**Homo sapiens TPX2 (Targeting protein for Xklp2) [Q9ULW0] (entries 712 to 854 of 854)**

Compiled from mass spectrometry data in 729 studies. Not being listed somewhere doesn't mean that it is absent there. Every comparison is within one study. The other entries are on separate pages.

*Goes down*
• GRASP55 knockout vs wild type [secreted proteins in culture medium of human WI-26 fibroblasts]: 1.6x (n=4)
• aging vs control [human WI-38 fibroblast cells]: 20x

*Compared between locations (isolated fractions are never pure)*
• cancer-associated fibroblasts vs cancer cell lines [Homo sapiens]: 5.5x lower (n=3)
• nucleus vs cytoplasm in mock-infected cells [Homo sapiens cultured cells]: 210x higher (n=4)
• fibroblasts vs iPSCs [Homo sapiens]: 2.1x lower (n=3)
• foreskin fibroblasts vs H9 embryonic stem cells [Homo sapiens]: 1.6x lower (n=3)
• foreskin fibroblasts vs HS980 embryonic stem cells [Homo sapiens]: 1.5x lower (n=3)
• immortalized HCMEC/D3 cells vs primary HBMVEC [Homo sapiens]: 3.2x higher (n=3)
• nuclear fraction vs cytoplasmic fraction [Homo sapiens HEK293F cells]: 8x higher (n=4)
• microsomes vs cell lysate [human HEK293T cells expressing cleavable epitope-tagged SEC61b]: 1.6x lower (n=3)
• HepG2 cells vs PH5CH hepatocytes [Homo sapiens]: 3.3x lower (n=3)
• HUVECs vs iPSCs [Homo sapiens]: 12x lower (n=3)
• KURAMOCHI vs OVSAHO cells [Homo sapiens]: 2.5x lower (n=6)
• nucleus vs whole cell input [human neural stem cells]: 6.9x higher (n=4)
• nucleus vs cytosol [human neural stem cells]: 20x higher (n=4)
• hSYN1::dTomato+ neurons vs SOX2::EGFP+ progenitors at day 40 [Homo sapiens]: 2.6x lower (n=3)
• hSYN1::dTomato+ neurons vs SOX2::EGFP+ progenitors at day 60 [Homo sapiens]: 2.8x lower (n=3)
• hSYN1::dTomato+ neurons vs SOX2::EGFP+ progenitors at day 90 [Homo sapiens]: 2.9x lower (n=3)
• hSYN1::dTomato+ neurons vs SOX2::EGFP+ progenitors at day 120 [Homo sapiens]: 3.1x lower (n=3)
• PC3 vs 22RV1 cells, both vehicle controls in full medium [Homo sapiens]: 1.8x higher (n=2)
• RKO cells vs iPSCs [Homo sapiens]: 1.5x lower (n=3)
• SCC-25 cells vs HSC-6 cells [Homo sapiens]: 2.9x lower (n=3)

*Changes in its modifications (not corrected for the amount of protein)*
• K158 acetylation (Q9ULW0): MS-275 (3 µM, 24 h) vs untreated [human HAP1 cells]: 2x higher (n=3)
• K158 acetylation (Q9ULW0): HDAC3 knockout with catalytically inactive HDAC3 vs wild type [human HAP1 cells]: 1.6x higher (n=3)
• K362 acetylation (Q9ULW0): HDAC3 knockout with catalytically inactive HDAC3 vs wild type [human HAP1 cells]: 1.5x higher (n=3)
• K512 acetylation (Q9ULW0): HDAC3 knockout with catalytically inactive HDAC3 vs wild type [human HAP1 cells]: 1.5x higher (n=3)
• K626 acetylation (Q9ULW0): HDAC3 knockout with catalytically inactive HDAC3 vs wild type [human HAP1 cells]: 1.4x higher (n=3)
• K75 acetylation (Q9ULW0): HDAC3 knockout with catalytically inactive HDAC3 vs wild type [human HAP1 cells]: 1.7x higher (n=3)
• S121 phosphorylation (Q9ULW0): 30 min anti-IgM stimulation vs unstimulated, both with DMSO solvent [human BL-2 Burkitt lymphoma cells]: 2.7x lower (n=2)
• S121 and/or S125 phosphorylation (Q9ULW0): CT45 siRNA vs control siRNA, untreated [human 59M ovarian cancer cells]: 1.7x higher (n=4)
• S121 and/or S125 phosphorylation (Q9ULW0): monkeypox virus infection (12 h) vs mock [human foreskin fibroblast HFF-1 cells]: 2.4x lower (n=5)
• S121 and/or S125 phosphorylation (Q9ULW0): monkeypox virus infection (24 h) vs mock [human foreskin fibroblast HFF-1 cells]: 3.7x lower (n=5)
• S121 and/or S125 phosphorylation (Q9ULW0): cisplatin for 24 h vs untreated, V5 control cells [human OVCAR5 ovarian cancer cells]: 1.9x higher (n=4)
• S121 and/or S125 phosphorylation (Q9ULW0): cisplatin for 24 h vs untreated, V5-CT45 cells [human OVCAR5 ovarian cancer cells]: 3.4x higher (n=4)
• S125 phosphorylation (Q9ULW0): HBSS starvation (1 h) vs fed DMEM [human A549 cells]: 2.5x lower (n=6)
• S125 phosphorylation (Q9ULW0): 30 min anti-IgM stimulation vs unstimulated, both with DMSO solvent [human BL-2 Burkitt lymphoma cells]: 1.8x lower (n=2)
• S125 phosphorylation (Q9ULW0): 10% serum (10 min) vs untreated [human BT-474 cells]: 2x higher (n=4)
• S125 phosphorylation (Q9ULW0): 10% serum (10 min) vs untreated [human DLD-1 cells]: 2.9x higher (n=4)
• S125 phosphorylation (Q9ULW0): Salmonella infection for 2 h vs 30 min [human HCT116 cells]: 2.2x lower (n=3)
• S125 phosphorylation (Q9ULW0): MRTX1257 (24 h) vs DMSO [human MIA PaCa-2 pancreatic cancer cells]: 1.8x lower (n=4)
• S125 phosphorylation (Q9ULW0): vvDD-IL2 vaccinia virus infection vs mock [human PANC-1 pancreatic carcinoma cells]: 2.3x lower (n=4)
• S125 phosphorylation (Q9ULW0): copanlisib plus subasumstat (24 h) vs vehicle control (24 h) [human pancreatic ductal adenocarcinoma cells]: 2.4x lower (n=3)
• S125 phosphorylation (Q9ULW0): okadaic acid vs untreated [human retinal pigment epithelial cells]: 5.2x higher (n=3)
• S125 phosphorylation (Q9ULW0): 8 days vs 0 min of differentiation [human pluripotent stem cells differentiating into cerebral organoids]: 1.9x lower (n=4)
• S125 phosphorylation (Q9ULW0): LB-100 (4 µM, 12 h) vs untreated [human SW-480 colorectal adenocarcinoma cells]: 4.3x higher (n=4)
• S174 phosphorylation (Q9ULW0): copanlisib (24 h) vs vehicle control (24 h) [human pancreatic ductal adenocarcinoma cells]: 1.6x lower (n=3)
• S185 phosphorylation (Q9ULW0): okadaic acid vs untreated [human retinal pigment epithelial cells]: 1.4x lower (n=3)
• S186 phosphorylation (Q9ULW0): activation for 6 h vs unstimulated [human Jurkat T cells]: 16x higher (n=3)
• S186 phosphorylation (Q9ULW0): vvDD-IL2 vaccinia virus infection vs mock [human PANC-1 pancreatic carcinoma cells]: 1.5x lower (n=4)
• S186 phosphorylation (Q9ULW0): okadaic acid vs untreated [human retinal pigment epithelial cells]: 1.3x lower (n=3)
• S186 phosphorylation (Q9ULW0): DYRK1A(WT)-SFB overexpression vs parental [human RPE-1 retinal pigment epithelial cells]: 5.8x lower (n=4)
• S186 phosphorylation (Q9ULW0): kinase-dead DYRK1A(K188R)-SFB vs wild-type DYRK1A-SFB overexpression [human RPE-1 retinal pigment epithelial cells]: 6.6x higher (n=4)
• S186 phosphorylation (Q9ULW0): 8 days vs 0 min of differentiation [human pluripotent stem cells differentiating into cerebral organoids]: 1.5x lower (n=4)
• S257 phosphorylation (Q9ULW0): 30 min anti-IgM stimulation vs unstimulated, both with DMSO solvent [human BL-2 Burkitt lymphoma cells]: 1.8x higher (n=2)
• S257 phosphorylation (Q9ULW0): 10% serum (10 min) vs untreated [human BT-474 cells]: 2.7x higher (n=4)
• S257 phosphorylation (Q9ULW0): 10% serum (10 min) vs untreated [human DLD-1 cells]: 10x higher (n=4)
• S257 phosphorylation (Q9ULW0): 10% serum (10 min) vs untreated [human HaCaT cells]: 5x higher (n=4)
• S257 phosphorylation (Q9ULW0): 10% serum (10 min) vs untreated [human ML-1 cells]: 5.1x higher (n=4)
• S285 phosphorylation (Q9ULW0): vvDD-IL2 vaccinia virus infection vs mock [human PANC-1 pancreatic carcinoma cells]: 1.9x lower (n=4)
• S292 phosphorylation (Q9ULW0): MRTX1257 (24 h) vs DMSO [human NCI-H358 lung cancer cells]: 1.8x lower (n=4)
• S292 phosphorylation (Q9ULW0): vvDD-IL2 vaccinia virus infection vs mock [human PANC-1 pancreatic carcinoma cells]: 2x lower (n=4)
• S292 phosphorylation (Q9ULW0): 8 days vs 0 min of differentiation [human pluripotent stem cells differentiating into cerebral organoids]: 1.4x lower (n=4)
• S293 phosphorylation (Q9ULW0): MRTX1257 (24 h) vs DMSO [human NCI-H358 lung cancer cells]: 1.7x lower (n=4)
• S293 phosphorylation (Q9ULW0): MRTX1257 (24 h) vs DMSO [human MIA PaCa-2 pancreatic cancer cells]: 2.9x lower (n=4)
• S293 phosphorylation (Q9ULW0): vvDD-IL2 vaccinia virus infection vs mock [human PANC-1 pancreatic carcinoma cells]: 2x lower (n=4)
• S293 phosphorylation (Q9ULW0): 8 days vs 0 min of differentiation [human pluripotent stem cells differentiating into cerebral organoids]: 1.5x lower (n=4)
• S486 phosphorylation (Q9ULW0): 30 min anti-IgM stimulation vs unstimulated, both with DMSO solvent [human BL-2 Burkitt lymphoma cells]: 2.5x lower (n=2)
• S486 phosphorylation (Q9ULW0): orthochromatic stage vs polychromatophilic stage [FACS-sorted erythroid cells from in vitro differentiation of human CD34+ hematopoietic stem and progenitor cells]: 3.1x lower (n=4)
• S486 phosphorylation (Q9ULW0): Salmonella infection (30 min) vs uninfected [human HCT116 cells]: 2.1x lower (n=3)
• S486 phosphorylation (Q9ULW0): Salmonella infection (2 h) vs uninfected [human HCT116 cells]: 3.4x lower (n=3)
• S486 phosphorylation (Q9ULW0): MRTX1257 (24 h) vs DMSO [human MIA PaCa-2 pancreatic cancer cells]: 1.9x lower (n=4)
• S486 phosphorylation (Q9ULW0): vvDD-IL2 vaccinia virus infection vs mock [human PANC-1 pancreatic carcinoma cells]: 2.2x lower (n=4)
• S486 phosphorylation (Q9ULW0): 4 days vs 0 min of differentiation [human pluripotent stem cells differentiating into cerebral organoids]: 1.4x lower (n=4)
• S486 phosphorylation (Q9ULW0): 8 days vs 0 min of differentiation [human pluripotent stem cells differentiating into cerebral organoids]: 1.3x lower (n=4)
• S486 phosphorylation (Q9ULW0): LB-100 (4 µM, 12 h) vs untreated [human SW-480 colorectal adenocarcinoma cells]: 3.7x higher (n=4)
• S486 phosphorylation (Q9ULW0): MRTX1257 (24 h) vs DMSO [human SW837 colorectal cancer cells]: 1.3x lower (n=4)
• S486 phosphorylation (Q9ULW0): MRTX1257 (72 h) vs DMSO [human SW837 colorectal cancer cells]: 1.4x lower (n=4)
• S486 phosphorylation (Q9ULW0): ionizing irradiation vs untreated, urea lysis [human U2OS osteosarcoma cells]: 4.7x lower (n=3)
• S486 phosphorylation (Q9ULW0): ionizing irradiation vs untreated, RNA-Bee lysis [human U2OS osteosarcoma cells]: 4.4x lower (n=3)
• S654 phosphorylation (Q9ULW0): 10% serum (10 min) vs untreated [human HaCaT cells]: 1.7x higher (n=4)
• S654 phosphorylation (Q9ULW0): MRTX1257 (24 h) vs DMSO [human MIA PaCa-2 pancreatic cancer cells]: 1.7x lower (n=4)
• S654 phosphorylation (Q9ULW0): 10% serum (10 min) vs untreated [human ML-1 cells]: 1.7x higher (n=4)
• S654 phosphorylation (Q9ULW0): cisplatin for 24 h vs untreated, V5-CT45 cells [human OVCAR5 ovarian cancer cells]: quantified only in CT45 cisplatin 24h (n=4)
• S654 phosphorylation (Q9ULW0): 8 days vs 0 min of differentiation [human pluripotent stem cells differentiating into cerebral organoids]: 1.5x lower (n=4)
• S654 phosphorylation (Q9ULW0): MRTX1257 (72 h) vs DMSO [human SW837 colorectal cancer cells]: 1.9x lower (n=4)
• S738 phosphorylation (Q9ULW0): hypoxia and glucose deprivation vs normoxia and glucose-replete [human 5637 bladder cancer cells]: 3.1x lower (n=3)
• S738 phosphorylation (Q9ULW0): HBSS starvation (1 h) vs fed DMEM [human A549 cells]: 1.6x lower (n=6)
• S738 phosphorylation (Q9ULW0): 30 min anti-IgM stimulation vs unstimulated, both with DMSO solvent [human BL-2 Burkitt lymphoma cells]: 1.3x higher (n=2)
• S738 phosphorylation (Q9ULW0): 10% serum (10 min) vs untreated [human cardiac myocytes (HCM) in culture]: 1.6x lower (n=4)
• S738 phosphorylation (Q9ULW0): 10% serum (10 min) vs untreated [human DLD-1 cells]: 1.5x higher (n=4)
• S738 phosphorylation (Q9ULW0): orthochromatic stage vs polychromatophilic stage [FACS-sorted erythroid cells from in vitro differentiation of human CD34+ hematopoietic stem and progenitor cells]: 3.4x lower (n=4)
• S738 phosphorylation (Q9ULW0): osimertinib-resistant AZR4 vs sensitive parental, both treated with 50 nM osimertinib for 1 h [human H1975 lung adenocarcinoma cells]: 2x lower (n=3)
• S738 phosphorylation (Q9ULW0): MRTX1257 (24 h) vs DMSO [human NCI-H358 lung cancer cells]: 1.6x lower (n=4)
• S738 phosphorylation (Q9ULW0): Salmonella infection (30 min) vs uninfected [human HCT116 cells]: 1.8x lower (n=3)
• S738 phosphorylation (Q9ULW0): Salmonella infection (2 h) vs uninfected [human HCT116 cells]: 2x lower (n=3)
• S738 phosphorylation (Q9ULW0): erdafitinib-resistant vs parental [human JMSU1 bladder cancer cells]: 2.9x higher (n=3)
• S738 phosphorylation (Q9ULW0): FGF4 (1 h) vs untreated [human MCF-7 breast cancer cells]: 1.9x higher (n=3)
• S738 phosphorylation (Q9ULW0): MRTX1257 (24 h) vs DMSO [human MIA PaCa-2 pancreatic cancer cells]: 1.6x lower (n=4)
• S738 phosphorylation (Q9ULW0): vvDD-IL2 vaccinia virus infection vs mock [human PANC-1 pancreatic carcinoma cells]: 1.6x lower (n=4)
• S738 phosphorylation (Q9ULW0): USP7 inhibitor (2 h) vs untreated [human retinal pigment epithelial cells]: 1.8x higher (n=3)
• S738 phosphorylation (Q9ULW0): USP7 inhibitor (4 h) vs untreated [human retinal pigment epithelial cells]: 1.9x higher (n=2)
• S738 phosphorylation (Q9ULW0): DYRK1B-SFB overexpression (doxycycline, 36 h) vs DYRK1B control line [human RPE1 epithelial cells]: 5.1x lower (n=2)
• S738 phosphorylation (Q9ULW0): DYRK1A(WT)-SFB overexpression vs parental [human RPE-1 retinal pigment epithelial cells]: 7.3x lower (n=4)
• S738 phosphorylation (Q9ULW0): kinase-dead DYRK1A(K188R)-SFB vs wild-type DYRK1A-SFB overexpression [human RPE-1 retinal pigment epithelial cells]: 7x higher (n=4)
• S738 phosphorylation (Q9ULW0): SCF (8 min) vs untreated [human skin-derived mast cells cultured from skin]: 3.1x higher (n=3)
• S738 phosphorylation (Q9ULW0): 8 days vs 0 min of differentiation [human pluripotent stem cells differentiating into cerebral organoids]: 1.5x lower (n=4)
• S738 phosphorylation (Q9ULW0): MRTX1257 (24 h) vs DMSO [human SW837 colorectal cancer cells]: 1.3x lower (n=4)
• S738 phosphorylation (Q9ULW0): MRTX1257 (72 h) vs DMSO [human SW837 colorectal cancer cells]: 1.6x lower (n=4)
• S738 phosphorylation (Q9ULW0): hypoxia and glucose deprivation vs normoxia and glucose-replete [human T24 bladder cancer cells]: 2.4x lower (n=3)
• S738 phosphorylation (Q9ULW0): ionizing irradiation vs untreated, RNA-Bee lysis [human U2OS osteosarcoma cells]: 1.6x lower (n=3)
• T113 phosphorylation (Q9ULW0): Prostetin (250 nM, 1 h) vs DMSO, both stimulated with bFGF [human D425 medulloblastoma cells]: 1.4x lower (n=3)
• T147 phosphorylation (Q9ULW0): MRTX1257 (24 h) vs DMSO [human NCI-H358 lung cancer cells]: 1.4x lower (n=4)
• T147 phosphorylation (Q9ULW0): MRTX1257 (72 h) vs DMSO [human NCI-H358 lung cancer cells]: 1.7x lower (n=4)
• T147 phosphorylation (Q9ULW0): MRTX1257 (24 h) vs DMSO [human MIA PaCa-2 pancreatic cancer cells]: 1.4x lower (n=4)
• T147 phosphorylation (Q9ULW0): vvDD-IL2 vaccinia virus infection vs mock [human PANC-1 pancreatic carcinoma cells]: 1.4x lower (n=4)
• T147 phosphorylation (Q9ULW0): LB-100 (4 µM, 12 h) vs untreated [human SW-480 colorectal adenocarcinoma cells]: 3.9x higher (n=4)
• T147 phosphorylation (Q9ULW0): MRTX1257 (72 h) vs DMSO [human SW837 colorectal cancer cells]: 1.5x lower (n=4)
• T264 phosphorylation (Q9ULW0): 10% serum (10 min) vs untreated [human DLD-1 cells]: 2.6x higher (n=4)
• T338 phosphorylation (Q9ULW0): HBSS starvation (1 h) vs fed DMEM [human A549 cells]: 1.9x lower (n=6)
• T338 phosphorylation (Q9ULW0): 30 min anti-IgM stimulation vs unstimulated, both with DMSO solvent [human BL-2 Burkitt lymphoma cells]: 1.6x lower (n=2)
• T338 phosphorylation (Q9ULW0): vvDD-IL2 vaccinia virus infection vs mock [human PANC-1 pancreatic carcinoma cells]: 1.8x lower (n=4)
• T338 phosphorylation (Q9ULW0): LB-100 (4 µM, 12 h) vs untreated [human SW-480 colorectal adenocarcinoma cells]: 3.7x higher (n=4)
• T369 phosphorylation (Q9ULW0): 30 min anti-IgM stimulation vs unstimulated, both with DMSO solvent [human BL-2 Burkitt lymphoma cells]: 2.5x lower (n=2)
• T369 phosphorylation (Q9ULW0): 10% serum (10 min) vs untreated [human cardiac myocytes (HCM) in culture]: 1.7x lower (n=4)
• T369 phosphorylation (Q9ULW0): Salmonella infection (30 min) vs uninfected [human HCT116 cells]: 1.8x lower (n=3)
• T369 phosphorylation (Q9ULW0): Salmonella infection (2 h) vs uninfected [human HCT116 cells]: 2.7x lower (n=3)
• T369 phosphorylation (Q9ULW0): Salmonella infection for 2 h vs 30 min [human HCT116 cells]: 1.5x lower (n=3)
• T369 phosphorylation (Q9ULW0): activation for 15 min vs unstimulated [human Jurkat T cells]: 2.4x lower (n=3)
• T369 phosphorylation (Q9ULW0): MRTX1257 (24 h) vs DMSO [human MIA PaCa-2 pancreatic cancer cells]: 1.9x lower (n=4)
• T369 phosphorylation (Q9ULW0): cisplatin for 24 h vs untreated, V5-CT45 cells [human OVCAR5 ovarian cancer cells]: 3.4x higher (n=4)
• T369 phosphorylation (Q9ULW0): vvDD-IL2 vaccinia virus infection vs mock [human PANC-1 pancreatic carcinoma cells]: 1.8x lower (n=4)
• T369 phosphorylation (Q9ULW0): LB-100 (4 µM, 12 h) vs untreated [human SW-480 colorectal adenocarcinoma cells]: 3.6x higher (n=4)
• T369 phosphorylation (Q9ULW0): MRTX1257 (72 h) vs DMSO [human SW837 colorectal cancer cells]: 1.6x lower (n=4)
• T369 phosphorylation (Q9ULW0): 10 µM ALGERNON (72 h) vs untreated [human U251 glioblastoma cells]: 2.2x higher (n=4)
• T369 phosphorylation (Q9ULW0): ionizing irradiation vs untreated, urea lysis [human U2OS osteosarcoma cells]: 2.5x lower (n=3)
• T59 phosphorylation (Q9ULW0): 30 min anti-IgM stimulation vs unstimulated, both with DMSO solvent [human BL-2 Burkitt lymphoma cells]: 3.5x lower (n=2)
• T72 phosphorylation (Q9ULW0): HBSS starvation (1 h) vs fed DMEM [human A549 cells]: 2.9x lower (n=6)
• T72 phosphorylation (Q9ULW0): 10% serum (10 min) vs untreated [human cardiac myocytes (HCM) in culture]: 2.8x lower (n=4)
• T72 phosphorylation (Q9ULW0): MRTX1257 (24 h) vs DMSO [human MIA PaCa-2 pancreatic cancer cells]: 1.7x lower (n=4)
• T72 phosphorylation (Q9ULW0): vvDD-IL2 vaccinia virus infection vs mock [human PANC-1 pancreatic carcinoma cells]: 2x lower (n=4)
• T72 phosphorylation (Q9ULW0): DYRK1A(WT)-SFB overexpression vs parental [human RPE-1 retinal pigment epithelial cells]: 2.5x lower (n=4)
• T72 phosphorylation (Q9ULW0): kinase-dead DYRK1A(K188R)-SFB vs wild-type DYRK1A-SFB overexpression [human RPE-1 retinal pigment epithelial cells]: 2.9x higher (n=4)
• T72 phosphorylation (Q9ULW0): LB-100 (4 µM, 12 h) vs untreated [human SW-480 colorectal adenocarcinoma cells]: 3.1x higher (n=4)